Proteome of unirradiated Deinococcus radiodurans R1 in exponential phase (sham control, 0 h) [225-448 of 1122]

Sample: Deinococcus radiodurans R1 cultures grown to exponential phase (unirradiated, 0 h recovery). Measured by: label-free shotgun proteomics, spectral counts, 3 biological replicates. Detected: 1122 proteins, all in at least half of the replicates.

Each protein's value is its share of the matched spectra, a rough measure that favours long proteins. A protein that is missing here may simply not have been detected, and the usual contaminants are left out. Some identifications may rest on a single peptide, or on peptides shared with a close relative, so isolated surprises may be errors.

• DR_1836 – Signal recognition particle protein (Fifty-four homolog) — 0.12%
• glpK – Glycerol kinase — 0.12%
• DR_0117 – Acetyl-CoA carboxylase, biotin carboxylase subunit — 0.12%
• DR_2202 – UDP-glucose 4-epimerase — 0.12%
• DR_0467 – DNA-directed DNA polymerase — 0.12%
• glyA – Serine hydroxymethyltransferase — 0.11%
• DR_1891 – Tetratricopeptide repeat family protein — 0.11%
• groEL – Chaperonin GroEL — 0.11%
• DR_0262 – ABC transporter, periplasmic substrate-binding protein, solute-binding family 1 — 0.11%
• DR_2122 – Branched-chain amino acid ABC transporter, periplasmic amino acid-binding protein — 0.11%
• DR_0944 – Thioredoxin — 0.11%
• DR_A0029 – Acetylornithine aminotransferase (ACOAT) (EC 2.6.1.11) — 0.11%
• hutH – Histidine ammonia-lyase — 0.11%
• thrS – Threonine--tRNA ligase — 0.11%
• polA – DNA polymerase I — 0.11%
• DR_A0145 – Peroxidase, putative — 0.11%
• serS – Serine--tRNA ligase — 0.11%
• DR_1200 – Tetratricopeptide repeat protein — 0.11%
• DR_2344 – Uncharacterized protein — 0.11%
• DR_1669 – Ribosomal RNA large subunit methyltransferase K/L-like methyltransferase domain-containing protein — 0.11%
• purH – Bifunctional purine biosynthesis protein PurH — 0.11%
• DR_1578 – NYN domain-containing protein — 0.11%
• DR_1063 – Peptidylprolyl isomerase (EC 5.2.1.8) — 0.11%
• DR_1348 – DUF2171 domain-containing protein — 0.11%
• DR_0499 – 3-hydroxyisobutyrate dehydrogenase — 0.11%
• DR_B0024 – Sigma-B regulator RsbR — 0.11%
• DR_0543 – Oxidoreductase, short-chain dehydrogenase/reductase family — 0.11%
• rplC – Large ribosomal subunit protein uL3 — 0.11%
• nadE – NH(3)-dependent NAD(+) synthetase — 0.11%
• DR_A0005 – Alcohol dehydrogenase, zinc-containing — 0.11%
• clpX – ATP-dependent Clp protease ATP-binding subunit ClpX — 0.11%
• nusG – Transcription termination/antitermination protein NusG — 0.11%
• DR_0922 – Acyl-CoA dehydrogenase — 0.11%
• deoB – Phosphopentomutase — 0.1%
• ispG – 4-hydroxy-3-methylbut-2-en-1-yl diphosphate synthase (flavodoxin) — 0.1%
• DR_0121 – Tetratricopeptide repeat protein — 0.1%
• DR_0957 – Sugar ABC transporter, ATP-binding protein — 0.1%
• DR_1194 – DUF1999 domain-containing protein — 0.1%
• DR_2506 – Ferric enterobactin esterase-related protein — 0.1%
• DR_0799 – Glucose-fructose oxidoreductase — 0.1%
• DR_A0047 – Phospho-sugar mutase, putative — 0.1%
• DR_A0069 – Cleavage and polyadenylation specificity factor-related protein — 0.1%
• carB – Carbamoyl phosphate synthase large chain — 0.1%
• DR_1374 – DNA topoisomerase 1 (EC 5.99.1.2) (DNA topoisomerase I) — 0.1%
• DR_2610 – Amino acid ABC transporter, periplasmic amino acid-binding protein — 0.1%
• DR_1451 – 5'-methylthioadenosine/S-adenosylhomocysteine nucleosidase (EC 3.2.2.9) — 0.1%
• DR_A0032 – Mannose-1-phosphate guanylyltransferase — 0.1%
• DR_0951 – Succinate dehydrogenase, iron-sulfur subunit — 0.1%
• DR_0738 – TolC family protein — 0.1%
• DR_2465 – Serine-pyruvate aminotransferase — 0.1%
• DR_2206 – Citrate lyase, beta subunit — 0.1%
• DR_0405 – Alpha-dextran endo-1,6-alpha-glucosidase — 0.1%
• rpsD – Small ribosomal subunit protein uS4 — 0.1%
• DR_2055 – Oligoendopeptidase F, putative — 0.1%
• DR_2588 – Iron ABC transporter, periplasmic substrate-binding protein, putative — 0.1%
• DR_0743 – Response regulator — 0.099%
• DR_B0098 – HD domain-containing protein — 0.099%
• DR_0960 – Uncharacterized protein — 0.099%
• DR_2272 – MutT/nudix family protein — 0.099%
• hemH – Ferrochelatase — 0.099%
• DR_2025 – ArgE/DapE/Acy1 family protein — 0.098%
• DR_1448 – Uncharacterized protein — 0.098%
• DR_1127 – Toxic anion resistance protein — 0.098%
• DR_2503 – Prolyl endopeptidase — 0.096%
• DR_1154 – N-carbamyl-L-amino acid amidohydrolase — 0.096%
• uvrA – UvrABC system protein A — 0.096%
• DR_A0012 – Cobalamin biosynthesis protein CbiX — 0.095%
• purD – Phosphoribosylamine--glycine ligase — 0.095%
• rplE – Large ribosomal subunit protein uL5 — 0.095%
• DR_0781 – Response regulator, OmpR/PhoB family — 0.095%
• DR_0006 – UPF0173 metal-dependent hydrolase DR_0006 — 0.095%
• DR_A0146 – Catalase — 0.095%
• DR_1365 – Aspartokinase (EC 2.7.2.4) — 0.095%
• DR_0110 – GTP cyclohydrolase 1 type 2 homolog — 0.095%
• DR_2480 – Acetyl-CoA acetyltransferase — 0.094%
• DR_A0364 – Oxidoreductase, short-chain dehydrogenase/reductase family — 0.093%
• DR_A0027 – L-lysine 2,3-aminomutase — 0.093%
• DR_1895 – Alanine dehydrogenase (EC 1.4.1.1) — 0.093%
• DR_1654 – Lipoprotein — 0.093%
• DR_0096 – ABC transporter, ATP-binding protein, MsbA family — 0.093%
• purL – Phosphoribosylformylglycinamidine synthase subunit PurL — 0.091%
• DR_2596 – Zinc metallopeptidase — 0.091%
• rpsE – Small ribosomal subunit protein uS5 — 0.091%
• DR_1769 – Desiccation/radiation resistance protein DR_1769 — 0.091%
• DR_2493 – Carboxypeptidase G2 — 0.091%
• miaB – tRNA-2-methylthio-N(6)-dimethylallyladenosine synthase — 0.091%
• DR_0237 – Peptidyl-prolyl cis-trans isomerase (PPIase) (EC 5.2.1.8) — 0.091%
• DR_1852 – Phosphosugar isomerase — 0.09%
• DR_1084 – Methylmalonyl-CoA mutase, beta subunit — 0.09%
• ilvD – Dihydroxy-acid dehydratase — 0.09%
• DR_2154 – Amino acid ABC transporter, periplasmic amino acid-binding protein — 0.09%
• murC – UDP-N-acetylmuramate--L-alanine ligase — 0.09%
• DR_1152 – (S)-ureidoglycine aminohydrolase cupin domain-containing protein — 0.09%
• pyrF – Orotidine 5'-phosphate decarboxylase — 0.09%
• DR_1623 – PrcB C-terminal domain-containing protein — 0.09%
• DR_0823 – ROK family protein — 0.09%
• DR_1822 – Protein translocase subunit SecD (Protein-export membrane protein SecF) — 0.09%
• DR_1551 – Carboxyl-terminal protease, putative — 0.088%
• pheS – Phenylalanine--tRNA ligase alpha subunit — 0.088%
• DR_2146 – PsbP C-terminal domain-containing protein — 0.088%
• DR_1116 – Uncharacterized protein — 0.088%
• DR_1565 – HD-GYP domain-containing protein — 0.088%
• DR_2583 – Malate oxidoreductase — 0.087%
• DR_0864 – Uncharacterized protein — 0.087%
• DR_0972 – Outer membrane protein beta-barrel domain-containing protein — 0.086%
• DR_0459 – Uncharacterized protein — 0.086%
• DR_0753 – Thioredoxin-like fold domain-containing protein — 0.086%
• murD – UDP-N-acetylmuramoylalanine--D-glutamate ligase — 0.086%
• argH – Argininosuccinate lyase — 0.086%
• DR_2036 – Trehalose synthase, putative — 0.086%
• DR_0752 – Site-determining protein — 0.086%
• DR_1248 – Succinate--CoA ligase — 0.085%
• DR_A0030 – 1-pyrroline-5-carboxylate dehydrogenase, putative — 0.085%
• DR_1553 – Peptide chain release factor 3 (RF-3) — 0.085%
• aspS2 – Aspartate--tRNA(Asp/Asn) ligase — 0.085%
• rpsG – Small ribosomal subunit protein uS7 — 0.085%
• DR_0651 – Arginase (EC 3.5.3.1) — 0.085%
• rplT – Large ribosomal subunit protein bL20 — 0.085%
• DR_2423 – Carboxypeptidase 1 (EC 3.4.17.19) — 0.085%
• DR_B0014 – Hemin ABC transporter, periplasmic hemin-binding protein, putative — 0.085%
• DR_2288 – Macro domain-containing protein DR_2288 — 0.085%
• DR_1311 – Methionine aminopeptidase (MAP) (MetAP) (EC 3.4.11.18) (Peptidase M) — 0.083%
• DR_2565 – Iron-sulfur binding reductase, putative — 0.083%
• DR_1736 – 2`,3`-cyclic-nucleotide 2`-phosphodiesterase — 0.083%
• aroC – Chorismate synthase — 0.083%
• DR_0067 – Uncharacterized protein — 0.083%
• DR_A0325 – N-glycosidase F, putative — 0.083%
• DR_1306 – Lipoprotein — 0.083%
• DR_1318 – Acyl-CoA dehydrogenase — 0.082%
• ftsY – Signal recognition particle receptor FtsY — 0.082%
• DR_0116 – Outer membrane protein beta-barrel domain-containing protein — 0.082%
• DR_0358 – Aminomethyltransferase folate-binding domain-containing protein — 0.082%
• DR_1988 – PhoH-related protein — 0.082%
• DR_2359 – Agmatine deiminase — 0.082%
• DR_B0109 – Ribonucleoside-diphosphate reductase, beta chain — 0.082%
• rpsK – Small ribosomal subunit protein uS11 — 0.081%
• DR_2042 – Circularly permuted ATP-grasp type 2 domain-containing protein — 0.081%
• DR_1469 – MurNAc-LAA domain-containing protein — 0.081%
• DR_1748 – Uncharacterized protein — 0.081%
• lutC – Lactate utilization protein C — 0.08%
• DR_0748 – RNA methyltransferase, TrmH family — 0.08%
• DR_1701 – 2-hydroxyacid dehydrogenase, putative — 0.078%
• DR_1427 – Signal peptidase I (EC 3.4.21.89) — 0.078%
• pyrH – Uridylate kinase — 0.078%
• DR_0456 – Biopolymer transport protein, putative — 0.078%
• DR_1781 – Uncharacterized protein — 0.077%
• DR_0579 – DNA/pantothenate metabolism flavoprotein — 0.077%
• DR_A0231 – Oxidoreductase — 0.077%
• ackA – Acetate kinase — 0.077%
• DR_A0299 – Copper resistance protein, putative — 0.077%
• DR_1625 – Amidase, putative — 0.077%
• DR_1982 – Thioredoxin reductase (EC 1.8.1.9) — 0.077%
• DR_2062 – WD-repeat family protein — 0.077%
• DR_2527 – Uncharacterized protein — 0.077%
• DR_A0246 – Extracellular solute-binding protein, family 5 — 0.077%
• DR_1115 – S-layer-like array-related protein — 0.077%
• DR_0220 – Amidophosphoribosyltransferase (ATase) (EC 2.4.2.14) (Glutamine phosphoribosylpyrophosphate amidotransferase) (GPATase) — 0.075%
• DR_0294 – Pre-B cell enhancing factor-related protein — 0.075%
• hslO – 33 kDa chaperonin — 0.075%
• DR_0113 – Oxidoreductase, short-chain dehydrogenase/reductase family — 0.075%
• DR_1532 – Transcription-repair-coupling factor (TRCF) (EC 3.6.4.-) — 0.075%
• DR_2015 – Oxidoreductase, FAD-binding — 0.075%
• DR_0846 – Bacterioferritin comigratory protein — 0.075%
• DR_0548 – Pilin, type IV, putative — 0.075%
• DR_0020 – Ribonuclease II family protein — 0.075%
• DR_1632 – N-acetylmuramoyl-L-alanine amidase, putative — 0.075%
• DR_1943 – 3-oxoacyl-acyl carrier protein reductase — 0.074%
• DR_1175 – Sensor histidine kinase/response regulator — 0.074%
• DR_2090 – Uncharacterized protein — 0.073%
• DR_1417 – Penicillin-binding protein 1B McrB, putative — 0.073%
• DR_A0022 – DUF3160 domain-containing protein — 0.073%
• DR_0115 – SLH domain-containing protein — 0.073%
• DR_1626 – Branched-chain-amino-acid aminotransferase (EC 2.6.1.42) — 0.072%
• DR_0924 – Pit accessory protein — 0.072%
• DR_2275 – UvrABC system protein B (Protein UvrB) (Excinuclease ABC subunit B) — 0.072%
• DR_0831 – Uncharacterized protein — 0.072%
• DR_1832 – Colicin D immunity protein domain-containing protein — 0.072%
• rlmN – Probable dual-specificity RNA methyltransferase RlmN — 0.072%
• DR_0585 – Aminopeptidase — 0.072%
• murE – UDP-N-acetylmuramyl-tripeptide synthetase — 0.072%
• DR_0914 – Methyltransferase small domain-containing protein — 0.07%
• DR_1699 – Copper amine oxidase-like N-terminal domain-containing protein — 0.07%
• pdxY – Pyridoxal kinase PdxY — 0.07%
• murA – UDP-N-acetylglucosamine 1-carboxyvinyltransferase — 0.07%
• DR_0696 – V-type ATP synthase, K subunit — 0.07%
• DR_0350 – PASTA domain-containing protein — 0.07%
• leuA – 2-isopropylmalate synthase — 0.069%
• pyrC – Dihydroorotase — 0.069%
• DR_2238 – Carbonic anhydrase (EC 4.2.1.1) (Carbonate dehydratase) — 0.069%
• DR_1452 – Aminotransferase, class I — 0.069%
• DR_1459 – Serine protease, subtilase family — 0.069%
• DR_2176 – Hemolysin — 0.068%
• DR_0182 – Glutamate synthase, small subunit — 0.068%
• DR_1171 – ATPase dynein-related AAA domain-containing protein — 0.068%
• DR_2548 – Probable transcriptional regulatory protein DR_2548 — 0.068%
• sbcC – Nuclease SbcCD subunit C — 0.068%
• hemE – Uroporphyrinogen decarboxylase — 0.068%
• DR_0717 – Leucyl aminopeptidase, putative — 0.067%
• DR_0711 – UDP-glucose 4-epimerase, putative — 0.067%
• DR_1316 – Propionyl-CoA carboxylase, alpha subunit, putative — 0.067%
• prs – Ribose-phosphate pyrophosphokinase — 0.067%
• fabH1 – Beta-ketoacyl-[acyl-carrier-protein] synthase III 1 — 0.067%
• DR_0435 – Cytochrome complex iron-sulfur subunit, putative — 0.067%
• DR_2623 – Thioredoxin reductase — 0.067%
• ligA – DNA ligase — 0.067%
• DR_0946 – Peptidase M42 — 0.067%
• panC – Pantothenate synthetase — 0.067%
• DR_A0232 – Oxidoreductase — 0.065%
• DR_0436 – Cytochrome B6 — 0.065%
• purA – Adenylosuccinate synthetase — 0.065%
• DR_A0202 – Superoxide dismutase (SodC), Cu-Zn family — 0.065%
• DR_2552 – Endolytic murein transglycosylase (EC 4.2.2.-) (Peptidoglycan polymerization terminase) — 0.065%
• DR_0443 – Pyrimidine-nucleoside phosphorylase — 0.065%
• glgA – Glycogen synthase — 0.064%
• buk – Probable butyrate kinase — 0.064%
• DR_0843 – Transglutaminase-like domain-containing protein — 0.064%
• DR_1313 – L-allo-threonine aldolase — 0.064%
• DR_2346 – Aminotransferase, class II — 0.064%
• DR_A0135 – ABC transporter, periplasmic substrate-binding protein, putative — 0.064%
• DR_1574 – Phosphatidylserine decarboxylase — 0.064%
• DR_A0368 – Glycosyltransferase — 0.064%
• DR_B0143 – McrB-related protein — 0.064%
• allB – Allantoinase — 0.064%
• DR_2153 – Sugar ABC transportor, ATP-binding protein — 0.064%